**PF3D7_1035300 – Glutamate-rich protein GLURP, Plasmodium falciparum**

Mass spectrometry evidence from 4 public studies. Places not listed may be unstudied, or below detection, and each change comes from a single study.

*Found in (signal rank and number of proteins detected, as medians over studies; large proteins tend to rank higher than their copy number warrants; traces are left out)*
- cultured cells (Plasmodium falciparum with Homo sapiens)	#410 of 2500 (1 study)
- gametocytes	#880 of 4300 (1 study)
- cultured cells	#1500 of 3800 (2 studies, 1100 to 1900)
- asexual blood stage (Plasmodium falciparum with Homo sapiens)	#3800 of 5900 (1 study)

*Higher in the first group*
- GID2 knockout vs wild type — Plasmodium falciparum parasites in cultured human red blood cells, whole cell lysate — 1.6-fold (n=5)